# Inactive rhomboid protein 2 (RHBDF2), Homo sapiens [Q6PJF5]

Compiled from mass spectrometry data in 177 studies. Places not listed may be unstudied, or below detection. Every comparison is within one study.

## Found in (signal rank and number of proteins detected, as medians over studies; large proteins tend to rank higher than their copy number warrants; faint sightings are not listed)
circulating osteoprogenitor cells: no. 1100 of 2900 (1 study)
urothelial cells: no. 1800 of 7500 (1 study)
urothelial cells (Homo sapiens with BK polyomavirus): no. 1800 of 7500 (1 study)
VL-17A cells: no. 1800 of 6100 (1 study)
adipose-derived stem cells: no. 1300 of 3100 (1 study)
N/TERT-1 keratinocytes: no. 2100 of 6900 (1 study)
KYSE-270 cells: no. 2600 of 8300 (1 study)
proximal tubular epithelial cells: no. 2300 of 6400 (1 study)
renal proximal tubular epithelial cells (Homo sapiens with BK polyomavirus): no. 2500 of 7500 (1 study)
renal proximal tubular epithelial cells: no. 2600 of 7500 (1 study)
mesenchymal stem cells: no. 2500 of 6800 (1 study)
organotypic epidermis: no. 2600 of 6700 (1 study)
kidney tubular epithelial cells: no. 3100 of 9200 (1 study)
NCI-H929 cells: no. 3100 of 8500 (1 study)
pancreatic cancer cells: no. 2800 of 6300 (1 study)
JJN-3 cells: no. 3200 of 8400 (1 study)
A-498 cells: no. 3000 of 7400 (1 study)
monocyte-derived macrophages: no. 2500 of 5000 (4 studies, 1400 to 4000)
iPSC-derived macrophages: no. 3600 of 9100 (1 study)
platelets: no. 2300 of 3500 (3 studies, 1800 to 2500)
pleura: no. 2900 of 5500 (1 study)
valve interstitial cells: no. 3400 of 7600 (1 study)
iPSC-derived microglia: no. 3200 of 6700 (2 studies, 3100 to 3400)
MD55A3 cells: no. 3500 of 7700 (1 study)
low-grade serous ovarian cancer cells: no. 2300 of 3400 (1 study)
GAMG cells: no. 3200 of 6600 (1 study)
keratinocytes: no. 2600 of 3800 (1 study)
SCaBER cells: no. 3100 of 5400 (1 study)
SU.86.86 cells: no. 3800 of 7900 (1 study)
lentoid bodies: no. 4000 of 8700 (1 study)
RPMI 8226 cells: no. 3000 of 4900 (1 study)
peripheral blood mononuclear cells: no. 3600 of 6100 (2 studies, 3100 to 4000)
DKFZ-BT66 cells: no. 3500 of 5700 (1 study)
EBC-1 cells: no. 3900 of 7100 (1 study)
A549 cells (Homo sapiens with Influenza A virus): no. 4400 of 8800 (2 studies)
HT-1080 cells: no. 4400 of 8500 (2 studies, 4100 to 4700)
MDA-MB-231 cells: no. 4200 of 7700 (7 studies, 1100 to 5800)
THP-1 macrophages: no. 3600 of 5500 (3 studies, 2800 to 3900)
MEL202 R625G-DEG cells: no. 4300 of 7900 (1 study)
peripheral blood leukemia cells: no. 3600 of 5600 (3 studies, 3100 to 3600)
Huh7 cells: no. 4600 of 9100 (2 studies, 4200 to 5100)
A549 cells: no. 4000 of 6600 (10 studies, middle half 3600 to 4600)
peripheral blood AML blasts: no. 3700 of 5500 (1 study)
skin organoid epidermis: no. 4200 of 7100 (1 study)
astrocytes (Homo sapiens with Human immunodeficiency virus 1 with Severe acute respiratory syndrome coronavirus 2): no. 3800 of 5600 (1 study)
DKFZ-BT40 cells: no. 3800 of 5600 (1 study)
Ramos cells: no. 4100 of 6700 (2 studies, 3800 to 4400)
foreskin fibroblasts: no. 4300 of 7200 (1 study)
MDA-MB-468 cells: no. 4700 of 8800 (2 studies, 4600 to 4900)
microglia: no. 4300 of 7200 (1 study)
astrocytes: no. 3800 of 5600 (1 study)
HCT116 cells: no. 4400 of 7400 (7 studies, 650 to 5400)
PANC-1 cells: no. 4500 of 7800 (1 study)
SNU-423 cells: no. 4200 of 6600 (1 study)
astrocytes (Homo sapiens with Severe acute respiratory syndrome coronavirus 2): no. 3900 of 5600 (1 study)
A549-ACE2 cells: no. 3900 of 5700 (1 study)
LS180 cells: no. 5500 of 11000 (1 study)
MCF10A cells: no. 4200 of 6300 (1 study)
D283 Med cells: no. 5200 of 9600 (1 study)
RCC4 cells: no. 4200 of 6300 (1 study)
head and neck squamous cell carcinoma tumor: no. 5100 of 9200 (1 study)
BT-20 cells: no. 4800 of 8100 (1 study)
endothelial colony forming cells: no. 4900 of 8300 (1 study)
LM2 cells: no. 4500 of 7100 (1 study)
KBM-7 cells: no. 4700 of 7500 (1 study)
SW620 cells: no. 4800 of 7900 (1 study)
Hep3B2.1-7 cells: no. 4400 of 6600 (1 study)
SW480 cells: no. 4500 of 6900 (3 studies, 3300 to 5300)
embryoid bodies: no. 4600 of 7200 (1 study)
KM12C cells: no. 4500 of 6800 (1 study)
SK-MEL-28 cells: no. 5700 of 11000 (1 study)
MM.1S cells: no. 5000 of 8300 (1 study)
pancreatic tumor: no. 4800 of 7600 (1 study)
1321N1 cells: no. 5800 of 11000 (1 study)
DAOY cells: no. 4700 of 7000 (1 study)
SUM159PT cells: no. 4800 of 7200 (1 study)
ARPE-19 cells: no. 5200 of 8300 (1 study)
lung: no. 5600 of 9800 (2 studies, 4500 to 6800)
OVCAR-3 cells: no. 5300 of 8700 (2 studies, 4500 to 6200)
HEK293 cells: no. 6000 of 11000 (1 study)
placenta barrier model: no. 4900 of 7200 (1 study)
PC-3 cells: no. 5600 of 9000 (1 study)
SK-N-BE(2) cells: no. 5200 of 7600 (1 study)
U2OS cells: no. 5800 of 9300 (2 studies, 5700 to 5900)
MCF7 cells: no. 5500 of 8300 (3 studies, 4000 to 5600)
blood outgrowth endothelial cells: no. 5600 of 8300 (1 study)
SW1463 cells: no. 5800 of 8600 (1 study)
NALM-6 cells: no. 5700 of 8100 (1 study)
iPSC-derived cardiomyocytes: no. 6600 of 11000 (1 study)
HepG2 cells: no. 6000 of 8900 (2 studies, 5300 to 6600)

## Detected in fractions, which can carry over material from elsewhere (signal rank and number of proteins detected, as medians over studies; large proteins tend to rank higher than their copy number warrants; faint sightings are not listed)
N/TERT keratinocytes, cell surface: no. 620 of 2800 (1 study)
A549 cells, early endosomes (Homo sapiens with Influenza A virus): no. 1900 of 7400 (1 study)

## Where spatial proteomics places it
plasma membrane: U2OS cells, HCC827 cells, NCI-H322 cells, U251 cells, HEK293 cells, THP-1 cells, A549 cells

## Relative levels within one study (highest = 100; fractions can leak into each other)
biliary tract cancer cell lines 100, kidney cancer cell lines 96, upper aerodigestive tract cancer cell lines 90, pleura cancer cell lines 67, down to stomach cancer cell lines 34
MDA-MB-157 cells 100, HCC1143 cells 95, HCC38 cells 89, SUM149PT cells 66, down to HCC1419 cells 41
MDA-MB-468 cells 100, HCC1599 cells 99, HCC2157 cells 92, MDA-MB-231 cells 81, down to SUM185PE cells 51
SEM cells cell surface 100, REH cells cell surface 31, RS4;11 cells cell surface 22, SUP-B15 cells cell surface 19, down to BV-173 cells cell surface 9
TALL-104 cells 100, ALL-PO cells 89, TANOUE cells 83, Kasumi-10 cells 83, down to ALL-SIL cells 21
KYSE-270 cells 100, SU.86.86 cells 49, TT cells 6

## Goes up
cultured human brain endothelial cells; interferon gamma vs untreated: 2.5-fold (n=3)
extracellular vesicles isolated from the interstitium of human colon tissue; colon tumour vs non-tumour mucosa: 2.2-fold (n=10)
human HMC3 microglial cells; Torin2 (24 h) vs DMSO: 1.8-fold (n=3)
human Huh7 hepatoma cells; 10 mM FAC vs untreated: 1.6-fold (n=4)
human Huh7 hepatoma cells; 10 mM FAC with copper vs untreated: 1.7-fold (n=4)
small extracellular vesicles from the supernatant of human iPSC-derived astrocytes; TNFα and IL-1β stimulation (14 days) vs unstimulated: 15-fold (n=5)
human induced pluripotent stem cells differentiated into keratinocytes in culture; passage 0 vs day 17 of differentiation: 1.9-fold (n=5)
human Ff-I01 iPSCs differentiated into hepatocyte-like cells in 2D culture; day 7 of differentiation vs day 0 iPSCs: 1.6-fold (n=3)
human Ff-I01 iPSCs differentiated into hepatocyte-like cells in 2D culture; day 9 of differentiation vs day 0 iPSCs: 1.5-fold (n=3)
human Ff-I01 iPSCs differentiated into hepatocyte-like cells in 2D culture; day 11 of differentiation vs day 0 iPSCs: 2.8-fold (n=3)
human Ff-I01 iPSCs differentiated into hepatocyte-like cells in 2D culture; day 13 of differentiation vs day 0 iPSCs: 5.1-fold (n=3); this study has 2 more such comparisons
human MDA-MB-231 breast cancer cells; palbociclib (7 days) vs DMSO, in serum-containing medium: 2.5-fold (n=2)
human MDA-MB-231 breast cancer cells; palbociclib (7 days) vs DMSO, serum-free medium for the last 24 h: 1.9-fold (n=3)
human NCI-H1944 lung adenocarcinoma cells; IFN-γ (24 h) vs no IFN-γ, both with negative control siRNA: 1.6-fold (n=3)
human NCI-H1944 lung adenocarcinoma cells; IFN-γ (48 h) vs no IFN-γ, both with negative control siRNA: 1.5-fold (n=3)
human NCI-H1944 lung adenocarcinoma cells; IFN-γ (24 h) vs no IFN-γ, both with PTP4A1 siRNA: 1.3-fold (n=3)
human NCI-H1944 lung adenocarcinoma cells; IFN-γ (48 h) vs no IFN-γ, both with PTP4A1 siRNA: 1.4-fold (n=3)
human NCI-H660 cells; compound T (48 h) vs DMSO: 1.7-fold (n=3)
human PANC-1 pancreatic cancer cells; RMC-7977 (168 h) vs DMSO: 1.7-fold (n=3)
human PC3 prostate cancer cells vs human RWPE-1 benign prostate epithelial cells; PC3 prostate cancer cells vs benign RWPE-1 cells, both in MEM: 2.6-fold (n=3)
human SK-N-BE2 neuroblastoma cells expressing Cas9; MPP8 knockout vs non-targeting control: quantified only in MPP8 knockout (n=3)
human SW620 colorectal adenocarcinoma cells vs human SW480 colorectal adenocarcinoma cells; SW620 vs SW480 cells: 1.5-fold (n=3)

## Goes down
adrenal gland tissue from children; adrenocortical tumour vs normal adrenal tissue: 1.9-fold (n=32)
human ASC/TERT1 adipose-derived mesenchymal stem cells carrying an empty vector; osteogenic induction for 14 days vs growth medium (day 0), mock control cells: 1.7-fold (n=3)
primary B cells isolated from human peripheral blood and cultured; EBV infection (2 days) vs uninfected: 1.8-fold (n=3)
primary B cells isolated from human peripheral blood and cultured; EBV infection (7 days) vs uninfected: 1.3-fold (n=3)
primary B cells isolated from human peripheral blood and cultured; EBV infection (14 days) vs uninfected: 1.4-fold (n=3)
primary B cells isolated from human peripheral blood and cultured; EBV infection (28 days) vs uninfected: 1.5-fold (n=3)
primary normal human bronchial epithelial cells (NHBE) grown in culture; SARS-CoV infection vs mock, both vehicle-treated: 1.6-fold (n=6)
embryoid bodies differentiated from human hi12 iPSCs vs human hi12 induced pluripotent stem cells; embryoid bodies vs iPSCs: 1.6-fold (n=3)
human HCT116 cells with auxin-inducible degron-tagged UPF1; auxin-induced UPF1 depletion (24 h) vs DMSO: 1.6-fold (n=4)
H9 human embryonic stem cells differentiating into induced neurons by NGN2 induction; day 6 vs day 0 of neuronal differentiation: 2.4-fold (n=2)
H9 human embryonic stem cells differentiating into induced neurons by NGN2 induction; day 8 vs day 0 of neuronal differentiation: 4.8-fold (n=2)
H9 human embryonic stem cells differentiating into induced neurons by NGN2 induction; day 10 vs day 0 of neuronal differentiation: 7.2-fold (n=2)
H9 human embryonic stem cells differentiating into induced neurons by NGN2 induction; day 12 vs day 0 of neuronal differentiation: 12-fold (n=2)
human iPSC-derived cells carrying doxycycline-inducible NGN2, cultured feeder-free; day 7 of neuronal induction vs undifferentiated iPSCs: quantified only in iPSC (n=3)
human iPSC-derived cells carrying doxycycline-inducible NGN2, cultured feeder-free; day 14 of neuronal induction vs undifferentiated iPSCs: quantified only in iPSC (n=3)
human iPSC-derived macrophages (KOLF2 line) differentiated in culture; LPS (6 h) vs unstimulated: 2-fold (n=3)
human KOLF2.1J iPSCs differentiated into neurons in culture; day 3 of neuronal differentiation vs undifferentiated iPSCs: 2.3-fold (n=5)
human KOLF2.1J iPSCs differentiated into neurons in culture; day 7 of neuronal differentiation vs undifferentiated iPSCs: quantified only in day 0 (n=5)
human KOLF2.1J iPSCs differentiated into neurons in culture; day 10 of neuronal differentiation vs undifferentiated iPSCs: quantified only in day 0 (n=5)
human KOLF2.1J iPSCs differentiated into neurons in culture; day 14 of neuronal differentiation vs undifferentiated iPSCs: quantified only in day 0 (n=5)
membrane proteins from human lung adenocarcinoma cell lines; CL1-5 cell line vs CL1-0 cell line: 2.2-fold (n=3)
human MCF7 breast cancer cells; STARD7 shRNA knockdown vs control shRNA: 2.9-fold (n=3)
human MCF7 breast cancer cells; long-term estrogen-deprived (LTED) vs parental, both serum-starved and unstimulated: 6.9-fold (n=3)
human MCF7 breast cancer cells; tamoxifen-resistant (TAMR) vs parental, both serum-starved and unstimulated: 2.7-fold (n=3)
human MCF7 breast cancer cells; long-term estrogen-deprived (LTED) cells in their own estrogen-free medium vs parental cells in normal medium: 3.4-fold (n=3)
human MCF7 breast cancer cells; tamoxifen-resistant (TAMR) cells with 4-hydroxytamoxifen vs parental cells in normal medium: 2.1-fold (n=3)
human MCF7 breast cancer cells; long-term estrogen deprivation vs parental regular medium: 4-fold (n=3)
extracellular vesicles secreted by human MOLM-14 acute myeloid leukemia cells; 100 nM crenolanib vs DMSO control: 1.4-fold (n=3)
surface proteins of human monocyte-derived macrophages differentiated in culture from CD14+ blood monocytes; interleukin-4 (M2a polarisation) vs M-CSF-only control: 2.7-fold (n=2)
in vitro differentiated human SGBS adipocytes; 10 µM TBBPA vs DMSO (8 days): 2.1-fold (n=4)
in vitro differentiated human SGBS adipocytes; 10 µM TCBPS vs DMSO (8 days): 2.3-fold (n=4)
human UM-Chor1 chordoma cells expressing Cas9; TBXT-inhibiting DARPin D4 vs control DARPin E3_5, both with non-targeting sgRNA: 1.7-fold (n=3)

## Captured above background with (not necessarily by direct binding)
anti-HA pull-downs from human A549 cells expressing HA-tagged viral proteins; HA-SARS-CoV-2 ORF3 pull-down vs control pull-down: 6.6-fold (n=4)
streptavidin pull-downs of biotinylated proteins from CD9-knockout human A549 lung epithelial cells; CD9-TurboID vs cytosolic TurboID, 60 min biotin: quantified only in CD9 uninfected 60 min (n=3)
streptavidin pull-downs of biotinylated proteins from CD9-knockout human A549 lung epithelial cells; CD9-TurboID vs cytosolic TurboID, 240 min biotin: quantified only in CD9 uninfected 240 min (n=3)
streptavidin pull-downs from sucrose-gradient fractions of human cells expressing MyrPalm-BirA* vs streptavidin pull-downs from sucrose-gradient fractions of human cells expressing BirA*; MyrPalm-BirA* with biotin vs non-targeted BirA*: quantified only in MyrPalm plus biotin (n=2)
anti-FLAG pull-downs from human HCT116 colon cancer cells; FLAG-MAPK1 pull-down vs empty vector pull-down: 2.7-fold (n=6)
BirA*-FLAG bait BioID streptavidin pull-downs from human Flp-In T-REx 293 cells; Kir2.1 wild-type BioID vs transmembrane control BioID: quantified only in Kir2.1 WT (n=3)
anti-HA immunoprecipitates from human HEK293 cells stably expressing GFP or HA-tagged mouse iRhom2; wild-type iRhom2-3xHA pull-down vs GFP control: quantified only in wild-type iRhom2 (n=3)
streptavidin pull-downs from ER membrane fractions of human HEK293T cells treated with oleic acid; TurboID-TMEM120A vs TurboID-NES: 8.1-fold (n=3)
anti-HA pull-downs from human HepG2-NTCP cells transfected with empty vector or HA-tagged hepatitis B virus core protein; HBc-HA pull-down vs empty vector control pull-down: quantified only in HBc-HA (n=3)
GFP-Trap pull-downs from lentivirally transduced human HUVECs; mEGFP-SEC22B pull-down vs mEGFP alone pull-down: quantified only in SEC22B-GFP (n=3)

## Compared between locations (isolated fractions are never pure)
Homo sapiens A549 cells; late vs early endosomes, infected without amphotericin B: 1.6-fold lower (n=3)
Homo sapiens CD4+ T cells; membrane/organelle fraction vs cytosol, resting cells: 4.6-fold higher (n=3)
conditioned medium of human DiFi colorectal cancer cells grown in a 3D hollow-fiber bioreactor; non-vesicular fraction vs small EVs: quantified only in Small EVs (n=4)
human SW480 colorectal cancer cells; small extracellular vesicles vs cell lysate: quantified only in SW480 sEV (n=3)
human SW480 colorectal cancer cells; large extracellular vesicles vs cell lysate: quantified only in SW480 lEV (n=3)
human SW620 colorectal cancer cells; small extracellular vesicles vs cell lysate: quantified only in SW620 sEV (n=3)
Homo sapiens trophectoderm stem cells; extracellular vesicles vs whole cell lysate: quantified only in EVs (n=6)

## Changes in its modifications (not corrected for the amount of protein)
S113 phosphorylation (Q6PJF5): human BT-474 cells; 10% serum (10 min) vs untreated: 1.6-fold lower (n=4)
S113 phosphorylation (Q6PJF5): human cardiac myocytes (HCM) in culture; 10% serum (10 min) vs untreated: 1.6-fold higher (n=4)
S113 phosphorylation (Q6PJF5): human HCT116 cells; Salmonella infection (30 min) vs uninfected: 5.2-fold higher (n=3)
S113 phosphorylation (Q6PJF5): human HCT116 cells; Salmonella infection (2 h) vs uninfected: 2.7-fold higher (n=3)
S113 phosphorylation (Q6PJF5): human HCT116 cells; Salmonella infection for 2 h vs 30 min: 1.8-fold lower (n=3)
S113 phosphorylation (Q6PJF5): human MCF7 breast cancer cells; long-term estrogen-deprived (LTED) vs parental, both serum-starved and unstimulated: 6-fold lower (n=3)
S113 phosphorylation (Q6PJF5): human MCF7 breast cancer cells; tamoxifen-resistant (TAMR) vs parental, both serum-starved and unstimulated: 4.7-fold lower (n=3)
S113 phosphorylation (Q6PJF5): human OVCAR5 ovarian cancer cells; cisplatin for 24 h vs untreated, V5-CT45 cells: 1.7-fold lower (n=4)
S113 phosphorylation (Q6PJF5): human RPE-1 retinal pigment epithelial cells; DYRK1A(WT)-SFB overexpression vs parental: 1.6-fold higher (n=4)
S113 phosphorylation (Q6PJF5): human RPE-1 retinal pigment epithelial cells; kinase-dead DYRK1A(K188R)-SFB vs wild-type DYRK1A-SFB overexpression: 2.1-fold lower (n=4)
S113 phosphorylation (Q6PJF5): human U251 glioblastoma cells; 10 µM L41 (72 h) vs untreated: 2.9-fold lower (n=4)
S115 phosphorylation (Q6PJF5): human retinal pigment epithelial cells; USP7 inhibitor (2 h) vs untreated: 1.5-fold higher (n=3)
S115 phosphorylation (Q6PJF5): human retinal pigment epithelial cells; USP7 inhibitor (4 h) vs untreated: 1.5-fold higher (n=2)
S117 phosphorylation (Q6PJF5): human BL-2 Burkitt lymphoma cells; 30 min anti-IgM stimulation vs unstimulated, both with DMSO solvent: 1.4-fold higher (n=2)
S117 phosphorylation (Q6PJF5): human ML-1 cells; 10% serum (10 min) vs untreated: 3.4-fold lower (n=4)
S117 phosphorylation (Q6PJF5): human PANC-1 pancreatic carcinoma cells; vvDD-IL2 vaccinia virus infection vs mock: 1.7-fold higher (n=4)
S129 phosphorylation (Q6PJF5): human A549 cells; HBSS starvation (1 h) vs fed DMEM: 3.2-fold higher (n=6)
S129 phosphorylation (Q6PJF5): human BL-2 Burkitt lymphoma cells; 30 min anti-IgM stimulation vs unstimulated, both with DMSO solvent: 2.9-fold lower (n=2)
S129 phosphorylation (Q6PJF5): human BT-474 cells; 10% serum (10 min) vs untreated: 2.2-fold lower (n=4)
S129 phosphorylation (Q6PJF5): human DLD-1 cells; 10% serum (10 min) vs untreated: 2.3-fold lower (n=4)
S129 phosphorylation (Q6PJF5): human ML-1 cells; 10% serum (10 min) vs untreated: 3.4-fold lower (n=4)
S129 phosphorylation (Q6PJF5): human RPE-1 retinal pigment epithelial cells; DYRK1A(WT)-SFB overexpression vs parental: 1.5-fold higher (n=4)
S129 phosphorylation (Q6PJF5): human RPE-1 retinal pigment epithelial cells; kinase-dead DYRK1A(K188R)-SFB vs wild-type DYRK1A-SFB overexpression: 1.7-fold lower (n=4)
S143 and/or S148 phosphorylation (Q6PJF5): human PANC-1 pancreatic carcinoma cells; vvDD-IL2 vaccinia virus infection vs mock: 1.6-fold higher (n=4)
S166 phosphorylation (Q6PJF5): human BT-474 cells; 10% serum (10 min) vs untreated: 3.7-fold lower (n=4)
S166 phosphorylation (Q6PJF5): human HaCaT cells; 10% serum (10 min) vs untreated: 6.4-fold lower (n=4)
S166 phosphorylation (Q6PJF5): human ML-1 cells; 10% serum (10 min) vs untreated: 9.7-fold lower (n=4)
S166 phosphorylation (Q6PJF5): human PANC-1 pancreatic carcinoma cells; vvDD-IL2 vaccinia virus infection vs mock: 1.8-fold lower (n=4)
S177 phosphorylation (Q6PJF5): human BL-2 Burkitt lymphoma cells; 30 min anti-IgM stimulation vs unstimulated, both with DMSO solvent: 2-fold lower (n=2)
S177 phosphorylation (Q6PJF5): human pancreatic islets from an organ donor; GLP-1 (100 nM) vs buffer with 10 mM glucose: 5.3-fold lower (n=4)
S227 phosphorylation (Q6PJF5): washed blood platelets from healthy adult volunteers; CRP-XL (10 µg/ml, 5 min) vs resting: 1.7-fold lower (n=5)
S239 phosphorylation (Q6PJF5): human hepatocellular carcinoma cells, phosphopeptide-enriched; glucagon vs vehicle: 5.5-fold higher (n=4)
S239 phosphorylation (Q6PJF5): human ML-1 cells; 10% serum (10 min) vs untreated: 2.7-fold higher (n=4)
S28 phosphorylation (Q6PJF5): human ML-1 cells; 10% serum (10 min) vs untreated: 8-fold higher (n=4)
S313 phosphorylation (Q6PJF5): washed blood platelets from healthy adult volunteers; CRP-XL (10 µg/ml, 5 min) vs resting: 1.7-fold higher (n=5)
S323 phosphorylation (Q6PJF5): washed blood platelets from healthy adult volunteers; CRP-XL (10 µg/ml, 5 min) vs resting: 5.2-fold higher (n=5)
S323 phosphorylation (Q6PJF5): human iPSC-derived alveolar epithelial type 2 cells carrying doxycycline-inducible KRAS G12D; doxycycline-induced KRAS G12D vs vehicle: 1.4-fold higher (n=4)
S323 phosphorylation (Q6PJF5): human ML-1 cells; 10% serum (10 min) vs untreated: 4.3-fold higher (n=4)
S323 phosphorylation (Q6PJF5): human PANC-1 pancreatic carcinoma cells; vvDD-IL2 vaccinia virus infection vs mock: 1.5-fold higher (n=4)
S323 phosphorylation (Q6PJF5): human WM239a melanoma cells stably expressing BRAF V600E; trametinib (1 µM, 2 h) vs DMSO: 2.9-fold lower (n=4)
S325 phosphorylation (Q6PJF5): human BL-2 Burkitt lymphoma cells; 30 min anti-IgM stimulation vs unstimulated, both with DMSO solvent: 2.2-fold lower (n=2)
S325 phosphorylation (Q6PJF5): washed blood platelets from healthy adult volunteers; CRP-XL (10 µg/ml, 5 min) vs resting: 1.7-fold lower (n=5)
S325 phosphorylation (Q6PJF5): human BT-474 cells; 10% serum (10 min) vs untreated: 7.3-fold higher (n=4)
S325 phosphorylation (Q6PJF5): human cardiac myocytes (HCM) in culture; 10% serum (10 min) vs untreated: 3.9-fold higher (n=4)
S325 phosphorylation (Q6PJF5): human DLD-1 cells; 10% serum (10 min) vs untreated: 17-fold higher (n=4)
S325 phosphorylation (Q6PJF5): human NCI-H358 lung cancer cells; MRTX1257 (24 h) vs DMSO: 1.5-fold lower (n=4)
S325 phosphorylation (Q6PJF5): human HaCaT cells; 10% serum (10 min) vs untreated: 9.5-fold higher (n=4)
S325 phosphorylation (Q6PJF5): human HepG2 cells; 10% serum (10 min) vs untreated: 2.6-fold higher (n=4)
S325 phosphorylation (Q6PJF5): human ML-1 cells; 10% serum (10 min) vs untreated: 4-fold higher (n=4)
S325 phosphorylation (Q6PJF5): human SU-DHL-4 cells; additional 10% serum (10 min) vs untreated: 3-fold higher (n=4)
S325 phosphorylation (Q6PJF5): CMAS knockout THP-1 macrophages stimulated with LPS; lipid-tethered Siglec-9 glycopolypeptide vs vehicle, both with LPS for 5 min: 1.8-fold lower (n=3)
S325 and/or S328 phosphorylation (Q6PJF5): human A549-ACE2 cells; SARS-CoV-2 infection (24 h) vs mock: 2.6-fold higher (n=3)
S328 phosphorylation (Q6PJF5): human BT-474 cells; 10% serum (10 min) vs untreated: 7.5-fold higher (n=4)
S328 phosphorylation (Q6PJF5): human cardiac myocytes (HCM) in culture; 10% serum (10 min) vs untreated: 3.2-fold higher (n=4)
S328 phosphorylation (Q6PJF5): human DLD-1 cells; 10% serum (10 min) vs untreated: 17-fold higher (n=4)
S328 phosphorylation (Q6PJF5): human HaCaT cells; 10% serum (10 min) vs untreated: 9.5-fold higher (n=4)
S328 phosphorylation (Q6PJF5): human HepG2 cells; 10% serum (10 min) vs untreated: 3.6-fold higher (n=4)
S328 phosphorylation (Q6PJF5): human ML-1 cells; 10% serum (10 min) vs untreated: 4.4-fold higher (n=4)
S328 phosphorylation (Q6PJF5): human OVCAR5 ovarian cancer cells; cisplatin for 24 h vs untreated, V5-CT45 cells: 1.5-fold higher (n=4)
S328 phosphorylation (Q6PJF5): human SU-DHL-4 cells; additional 10% serum (10 min) vs untreated: 3-fold higher (n=4)
S385 phosphorylation (Q6PJF5): human BL-2 Burkitt lymphoma cells; 30 min anti-IgM stimulation vs unstimulated, both with DMSO solvent: 3.7-fold higher (n=2)
S385 phosphorylation (Q6PJF5): human NCI-H358 lung cancer cells; MRTX1257 (24 h) vs DMSO: 1.9-fold lower (n=4)
S385 phosphorylation (Q6PJF5): human pancreatic ductal adenocarcinoma cells; copanlisib (24 h) vs vehicle control (24 h): 2.3-fold higher (n=3)
S385 phosphorylation (Q6PJF5): human pancreatic ductal adenocarcinoma cells; copanlisib plus subasumstat (24 h) vs vehicle control (24 h): 2.1-fold higher (n=3)
S385 phosphorylation (Q6PJF5): human RPE1 epithelial cells; DYRK1B-SFB overexpression (doxycycline, 36 h) vs DYRK1B control line: 2.1-fold higher (n=2)
S385 phosphorylation (Q6PJF5): human RPE-1 retinal pigment epithelial cells; DYRK1A(WT)-SFB overexpression vs parental: 1.5-fold higher (n=4)
S385 phosphorylation (Q6PJF5): human RPE-1 retinal pigment epithelial cells; kinase-dead DYRK1A(K188R)-SFB vs wild-type DYRK1A-SFB overexpression: 1.8-fold lower (n=4)
S387 phosphorylation (Q6PJF5): human OVCAR5 ovarian cancer cells; cisplatin for 24 h vs untreated, V5 control cells: 3-fold lower (n=4)
S388 phosphorylation (Q6PJF5): human OVCAR5 ovarian cancer cells; cisplatin for 24 h vs untreated, V5-CT45 cells: 1.6-fold higher (n=4)
S90 phosphorylation (Q6PJF5): human A549 cells; HBSS starvation (1 h) vs fed DMEM: 1.9-fold higher (n=6)
S90 phosphorylation (Q6PJF5): human A549-ACE2 cells; SARS-CoV-2 infection (24 h) vs mock: 1.9-fold higher (n=3)
S90 phosphorylation (Q6PJF5): human BL-2 Burkitt lymphoma cells; 30 min anti-IgM stimulation vs unstimulated, both with DMSO solvent: 2.1-fold lower (n=2)
S90 phosphorylation (Q6PJF5): human BT-474 cells; 10% serum (10 min) vs untreated: 1.8-fold lower (n=4)
S90 phosphorylation (Q6PJF5): human coronary artery endothelial cells in culture; VEGFA (15 min) vs untreated: 1.9-fold higher (n=4)
S90 phosphorylation (Q6PJF5): human DLD-1 cells; 10% serum (10 min) vs untreated: 1.5-fold lower (n=4)
S90 phosphorylation (Q6PJF5): human MCF7 breast cancer cells; long-term estrogen-deprived (LTED) vs parental, both serum-starved and unstimulated: 4.2-fold lower (n=3)
S90 phosphorylation (Q6PJF5): human MDA-MB-231 breast cancer cells; PPP1R9B knockout vs parental cells: 3.4-fold lower (n=3)
S90 phosphorylation (Q6PJF5): human OVCAR5 ovarian cancer cells; cisplatin for 24 h vs untreated, V5-CT45 cells: 2.1-fold lower (n=4)
S90 phosphorylation (Q6PJF5): human RPE1 epithelial cells; DYRK1B-SFB overexpression (doxycycline, 36 h) vs DYRK1B control line: 1.6-fold higher (n=2)
S90 phosphorylation (Q6PJF5): human RPE-1 retinal pigment epithelial cells; kinase-dead DYRK1A(K188R)-SFB vs wild-type DYRK1A-SFB overexpression: 1.4-fold lower (n=4)
T175 and/or S177 phosphorylation (Q6PJF5): differentiated human SGBS adipocytes at day 12; 2 µM rosiglitazone vs solvent control: 2.9-fold lower (n=4)